## TNFAIP8L3 (TNF alpha induced protein 8 like 3) in Equus caballus

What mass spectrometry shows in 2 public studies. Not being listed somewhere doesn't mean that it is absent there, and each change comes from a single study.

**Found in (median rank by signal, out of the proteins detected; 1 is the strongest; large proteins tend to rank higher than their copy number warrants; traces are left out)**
- superficial digital flexor tendon: rank 2300 of 4600 (1 study)
- deep digital flexor tendon: rank 2200 of 3900 (1 study)
- left atrium: rank 2800 of 4500 (1 study)
- right ventricle: rank 2900 of 4600 (1 study)
- left ventricle: rank 3000 of 4500 (1 study)

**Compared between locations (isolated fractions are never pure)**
- deep digital flexor tendon vs common digital extensor tendon [Equus caballus]: 2-fold higher (n=19)
- superficial digital flexor tendon vs common digital extensor tendon [Equus caballus]: 2.1-fold higher (n=19)